# 2-Aminophenol

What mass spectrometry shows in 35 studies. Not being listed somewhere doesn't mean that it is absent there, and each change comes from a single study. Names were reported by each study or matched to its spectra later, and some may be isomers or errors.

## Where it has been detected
- urine (Homo sapiens): 4 studies
- feces (Homo sapiens): 4 studies
- cecal contents (Mus musculus): 3 studies
- blood serum (Homo sapiens): 2 studies
- feces (Mus musculus): 2 studies
- kidney (Mus musculus): 2 studies
- cultured cells (Candida albicans): 1 study
- blood serum (Canis lupus familiaris): 1 study
- blood plasma (Capra hircus): 1 study
- milk (Capra hircus): 1 study
- protonema (Ceratodon purpureus): 1 study
- pancreas (Homo sapiens): 1 study
- blood plasma (Homo sapiens): 1 study
- feces (Mus musculus with Bacteroides acidifaciens): 1 study
- feces (Mus musculus with Clostridia): 1 study
- cecal contents (Mus musculus with Bacteroides thetaiotaomicron): 1 study
- cecal contents (Mus musculus with Clostridium sporogenes): 1 study
- feces (Mus musculus with Bacteroides thetaiotaomicron): 1 study
- feces (Mus musculus with Clostridium sporogenes): 1 study
- urine (Mus musculus with Bacteroides thetaiotaomicron): 1 study
- urine (Mus musculus with Clostridium sporogenes): 1 study
- urine (Mus musculus with Citrobacter portucalensis): 1 study
- cecum (Mus musculus with Escherichia coli): 1 study
- cecum (Mus musculus): 1 study
- hypothalamus neurons (Mus musculus): 1 study
- stomach contents (Mus musculus): 1 study
- proximal small intestine contents (Mus musculus): 1 study
- mid small intestine contents (Mus musculus): 1 study
- distal small intestine contents (Mus musculus): 1 study
- colon contents (Mus musculus): 1 study
- lung tumor-derived cell lines (Mus musculus): 1 study
- splenic Tfh cells (Mus musculus): 1 study
- flag leaf (Triticum aestivum): 1 study
- gut (microbial community with Mus musculus): 1 study
- cecal contents (microbial community with Mus musculus): 1 study
- feces (microbial community with Canis lupus familiaris): 1 study
- small intestine lumen (microbial community with Homo sapiens): 1 study
- stool (microbial community with Homo sapiens): 1 study
- feces (microbial community with Homo sapiens): 1 study

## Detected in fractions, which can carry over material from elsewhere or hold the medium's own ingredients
- cultured cells, ethyl acetate extract of culture broth (Escherichia coli): 1 study

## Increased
- Clostridium sporogenes mono-colonization vs germ-free [cecal contents of adult male Swiss Webster mice]: 2× (n=4)
- Clostridium sporogenes mono-colonization vs germ-free [feces of adult male Swiss Webster mice]: 1.6× (n=4)
- conventional microbiota vs germ-free [urine of adult male Swiss Webster mice]: 1.7× (n=3)
- Bacteroides thetaiotaomicron mono-colonization vs germ-free [urine of adult male Swiss Webster mice]: 1.7× (n=3)

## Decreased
- Crohn disease vs healthy controls [feces of adult humans]: 2× (n=16)
- last week before death vs more than 12 weeks before death [urine of patients with lung cancer]: 2.6× (n=25)